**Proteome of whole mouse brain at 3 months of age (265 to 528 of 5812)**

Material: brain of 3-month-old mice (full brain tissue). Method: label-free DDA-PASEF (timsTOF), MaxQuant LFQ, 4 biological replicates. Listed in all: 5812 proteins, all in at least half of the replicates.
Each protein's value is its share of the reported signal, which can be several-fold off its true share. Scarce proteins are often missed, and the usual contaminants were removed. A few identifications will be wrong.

265. Wdr1; 710 ppm
266. Park7; 710 ppm
267. Oxct1; 700 ppm
268. Lgi1; 700 ppm
269. Dpysl3; 700 ppm
270. Ndufs2; 690 ppm
271. Pygb; 690 ppm
272. Prdx3; 690 ppm
273. Stmn1; 690 ppm
274. Hspa4; 680 ppm
275. Hnrnpk; 680 ppm
276. Gls; 680 ppm
277. Mtpn; 680 ppm
278. Slc3a2; 680 ppm
279. Tppp3; 680 ppm
280. Stx1a; 680 ppm
281. Ctsd; 680 ppm
282. Gdap1; 680 ppm
283. Slc6a1; 680 ppm
284. Rab1a; 670 ppm
285. Ndufv1; 670 ppm
286. Syne1; 670 ppm
287. Gnai1; 670 ppm
288. Ndufv2; 670 ppm
289. Nme1; 660 ppm
290. Cnrip1; 660 ppm
291. Cntn1; 660 ppm
292. Hmgb1; 660 ppm
293. Ndufa8; 660 ppm
294. Cadm3; 660 ppm
295. Cand1; 660 ppm
296. Ndufa5; 660 ppm
297. Ap2a2; 650 ppm
298. Atp2b1; 650 ppm
299. Hnrnpa2b1; 650 ppm
300. Ndufb6; 640 ppm
301. Pafah1b2; 640 ppm
302. Rida; 640 ppm
303. Atp6v0c; 640 ppm
304. Ap2a1; 640 ppm
305. Septin5; 640 ppm
306. Igsf8; 640 ppm
307. Slc6a11; 640 ppm
308. Napb; 640 ppm
309. Mtch1; 630 ppm
310. Ppfia3; 630 ppm
311. Ly6h; 630 ppm
312. Ndufa12; 630 ppm
313. Ogdh; 630 ppm
314. Immt; 630 ppm
315. Ddah1; 630 ppm
316. Tubb2b; 620 ppm, found in 3 of 4
317. Otub1; 620 ppm
318. Atp5pf; 620 ppm
319. Pfn1; 620 ppm
320. Ndufa9; 620 ppm
321. Tspan7; 610 ppm
322. Rab2a; 610 ppm
323. Mapre3; 610 ppm
324. Ppp3r1; 610 ppm
325. Ndufb4; 600 ppm
326. Prkcg; 600 ppm
327. Mag; 600 ppm
328. Dpysl5; 600 ppm
329. Ndufs3; 600 ppm
330. Bdh1; 600 ppm
331. Dstn; 590 ppm
332. Gltp; 590 ppm
333. Hspa9; 590 ppm
334. Sirpa; 590 ppm
335. Slc4a4; 590 ppm
336. Synj1; 590 ppm
337. Bcan; 580 ppm
338. Slc17a7; 580 ppm
339. Cyrib; 580 ppm
340. Ppp1r1b; 580 ppm
341. Atp6v1d; 580 ppm
342. Myl6; 580 ppm
343. Pgm1; 580 ppm
344. Gpd1; 580 ppm
345. Cltb; 570 ppm
346. Rab14; 570 ppm
347. Epb41l3; 570 ppm
348. Gng3; 570 ppm
349. Dctn2; 570 ppm
350. Tmsb10; 560 ppm
351. Canx; 560 ppm
352. Ptges3; 560 ppm
353. Calb2; 560 ppm
354. Dync1h1; 560 ppm
355. Cadps; 550 ppm
356. Iqsec1; 550 ppm
357. Csrp1; 550 ppm
358. Esd; 550 ppm
359. Pdia3; 550 ppm
360. Ksr2; 550 ppm
361. Cox5b; 540 ppm
362. Anp32a; 540 ppm
363. Tpm3-rs7; 540 ppm
364. Arpc3; 540 ppm
365. Atp6v0d1; 530 ppm
366. Vdac2; 530 ppm
367. Hdhd2; 530 ppm
368. Aldh2; 530 ppm
369. Scrn1; 520 ppm
370. Hsph1; 520 ppm
371. Sfxn5; 520 ppm
372. R3hdm2; 520 ppm
373. Cfap54; 520 ppm, found in 3 of 4
374. Atg3; 510 ppm
375. Nme2; 510 ppm
376. Npepps; 510 ppm
377. Gpd2; 510 ppm
378. Caskin1; 510 ppm
379. Hspa12a; 510 ppm
380. Ndufa13; 510 ppm
381. Prkar2b; 510 ppm
382. Fscn1; 510 ppm
383. Arpc4; 510 ppm
384. Rab7a; 510 ppm
385. Atp2b3; 500 ppm
386. Ndufa3; 500 ppm
387. Ptprz1; 500 ppm
388. Mtco1; 500 ppm
389. Cadm1; 500 ppm
390. Aqp4; 500 ppm
391. Ndufa7; 490 ppm
392. Ndufb8; 490 ppm
393. Pacs1; 490 ppm
394. Rpl23; 490 ppm
395. Ank2; 490 ppm
396. Scamp5; 490 ppm
397. Dnm1l; 490 ppm
398. Sptbn2; 490 ppm
399. Calr; 490 ppm
400. Ndufs5; 490 ppm
401. Gda; 480 ppm
402. Ndufa10; 480 ppm
403. Pcmt1; 480 ppm
404. Hnrnpd; 480 ppm
405. Hspa5; 480 ppm
406. Npm1; 480 ppm
407. Cct5; 480 ppm
408. Dbn1; 480 ppm
409. Pfkl; 480 ppm
410. Atp5f1e; 480 ppm
411. Ptprn; 470 ppm
412. Rhoa; 470 ppm
413. Uqcrq; 470 ppm
414. Gnaq; 470 ppm
415. Palm; 470 ppm
416. Dpysl4; 470 ppm
417. Wdfy3; 470 ppm
418. Nudt3; 470 ppm
419. Aldh6a1; 470 ppm
420. Rab1b; 460 ppm
421. Capzb; 460 ppm
422. Sv2b; 460 ppm
423. Slc12a5; 460 ppm
424. Nrcam; 460 ppm
425. Tcp1; 460 ppm
426. Eloc; 460 ppm
427. Ndufs7; 450 ppm
428. Dynll2; 450 ppm
429. Ube2l3; 450 ppm
430. Bin1; 450 ppm
431. Cplx1; 450 ppm
432. Ap1b1; 450 ppm
433. Washc2; 450 ppm
434. Cct6a; 450 ppm
435. Gpd1l; 450 ppm
436. Actn1; 450 ppm
437. Actr1b; 450 ppm
438. Rpsa; 440 ppm
439. Eef1b; 440 ppm
440. Gfap; 440 ppm
441. Gnai2; 440 ppm
442. Ctnna2; 440 ppm
443. Pdhx; 440 ppm
444. Srcin1; 440 ppm
445. Hspa4l; 440 ppm
446. Camk2g; 440 ppm
447. Arfgap1; 440 ppm
448. Fis1; 430 ppm
449. Cdk5; 430 ppm
450. Etfa; 430 ppm
451. Atp1b3; 430 ppm
452. Trim2; 430 ppm
453. Pgrmc1; 430 ppm
454. Rab10; 430 ppm
455. Pdxk; 430 ppm
456. Sdhb; 430 ppm
457. Hnrnpu; 430 ppm
458. Actr2; 430 ppm
459. Atp2a2; 430 ppm
460. Slc44a1; 430 ppm
461. Epn1; 430 ppm
462. Arhgap1; 420 ppm
463. Akr1a1; 420 ppm
464. Gja1; 420 ppm
465. Chchd6; 420 ppm
466. Phb2; 420 ppm
467. Cadm2; 420 ppm
468. Oxr1; 420 ppm
469. Slc2a3; 420 ppm
470. Amph; 420 ppm
471. Eif4h; 420 ppm
472. Syngr3; 420 ppm
473. Vapa; 410 ppm
474. Rplp0; 410 ppm
475. Acly; 410 ppm
476. Camkv; 410 ppm
477. Gstm5; 410 ppm
478. Psmb1; 410 ppm
479. Echs1; 410 ppm
480. Ctbp1; 410 ppm
481. Vat1l; 410 ppm
482. Cct7; 410 ppm
483. Epb41l1; 410 ppm
484. Ap2s1; 410 ppm
485. Kcnab2; 400 ppm
486. Psap; 400 ppm
487. Naxe; 400 ppm
488. Nipsnap2; 400 ppm
489. Gad2; 400 ppm
490. Anxa5; 400 ppm
491. Mapk1; 400 ppm
492. Slc8a2; 400 ppm
493. Septin3; 400 ppm
494. Aak1; 400 ppm
495. Cotl1; 400 ppm
496. Atp5mj; 400 ppm
497. Ndufa2; 400 ppm
498. Aldh7a1; 400 ppm
499. Fasn; 390 ppm
500. Mapre1; 390 ppm
501. Mal2; 390 ppm, found in 3 of 4
502. Vdac3; 390 ppm
503. Cap2; 390 ppm
504. Ahcyl1; 390 ppm
505. Septin8; 390 ppm
506. Bcas1; 390 ppm
507. Hadha; 390 ppm
508. Hnrnpa3; 390 ppm
509. Rhob; 380 ppm
510. Pdxp; 380 ppm
511. Gad1; 380 ppm
512. Ndufa6; 380 ppm
513. Psmb4; 380 ppm
514. Bpnt1; 380 ppm
515. Ca8; 380 ppm
516. Phb1; 370 ppm
517. Rpl19; 370 ppm
518. Eef1g; 370 ppm
519. Hsd17b10; 370 ppm
520. C1qbp; 370 ppm
521. Cct4; 370 ppm
522. Apoo; 370 ppm
523. Mtnd5; 370 ppm
524. Nsfl1c; 370 ppm
525. Ndufs4; 370 ppm
526. Cbr1; 370 ppm
527. Acot13; 370 ppm
528. Tpt1; 370 ppm